# Rat retina with elevated intraocular pressure: anti-HMGB1 antibody versus control IgG

HMGB1 is a nuclear protein that, once released by damaged cells, acts as a danger signal through receptors such as TLR4 and RAGE to drive inflammation. Rats with chronically raised eye pressure from episcleral vein occlusion were given an intravitreal injection of either a monoclonal antibody against HMGB1 or a non-specific IgG. Retinal tissue from the two groups was compared by label-free mass spectrometry.

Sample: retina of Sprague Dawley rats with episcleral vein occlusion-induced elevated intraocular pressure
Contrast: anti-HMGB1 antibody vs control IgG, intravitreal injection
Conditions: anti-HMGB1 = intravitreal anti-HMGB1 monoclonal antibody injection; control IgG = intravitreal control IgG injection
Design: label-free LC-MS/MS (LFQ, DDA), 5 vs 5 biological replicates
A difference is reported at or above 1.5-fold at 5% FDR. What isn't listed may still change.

Of 694 proteins tested, 1 was higher and 9 lower in “anti-HMGB1” than in “control IgG”.

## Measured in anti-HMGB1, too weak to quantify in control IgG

| Gene | Accession | Description | Replicates detected |
| --- | --- | --- | --- |
| Psma7 | P48004 | Proteasome subunit alpha type-7 | 5/5 |

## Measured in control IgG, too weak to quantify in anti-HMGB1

| Symbol | Protein id | Description | Replicates detected |
| --- | --- | --- | --- |
| Acot7 | Q64559 | Cytosolic acyl coenzyme A thioester hydrolase | 4/5 |
| Rbbp7 | Q71UF4 | Histone-binding protein RBBP7 | 5/5 |
| Pak2 | Q64303 | Serine/threonine-protein kinase PAK 2 | 4/5 |
| Ezr | P31977 | Ezrin | 4/5 |
| Idh2 | P56574 | Isocitrate dehydrogenase [NADP], mitochondrial | 4/5 |
| Clu | P05371 | Clusterin | 4/5 |
| Septin8 | B0BNF1 | Septin-8 | 5/5 |
| Hspb1 | P42930 | Heat shock protein beta-1 | 4/5 |
| Nefl | P19527 | Neurofilament light polypeptide | 4/5 |

All of the listed differences are proteins detected consistently in one group and not detected in the other, so they rest on detection rather than measured fold changes. The stress-responsive chaperones Hspb1 and clusterin were not detected in the antibody-treated retinas, which would fit milder injury.